Title: USO1 USO1 vesicle transport factor, Gallus gallus

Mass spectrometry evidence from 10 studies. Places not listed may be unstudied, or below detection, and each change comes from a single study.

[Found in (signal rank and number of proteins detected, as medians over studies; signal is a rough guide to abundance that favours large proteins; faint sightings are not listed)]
chondrogenic micromass culture | #640 of 5900 (1 study)
DT40 cells | #690 of 5100 (2 studies, 630 to 760)
bursa of Fabricius (Gallus gallus with Reticuloendotheliosis virus) | #820 of 5600 (1 study)
brain | #890 of 6300 (1 study)
liver | #1000 of 5300 (1 study)
embryonic fibroblasts | #750 of 2300 (1 study)
midbrain | #1200 of 5800 (1 study)
skeletal muscle | #630 of 1000 (1 study)
breast muscle | #800 of 1300 (1 study)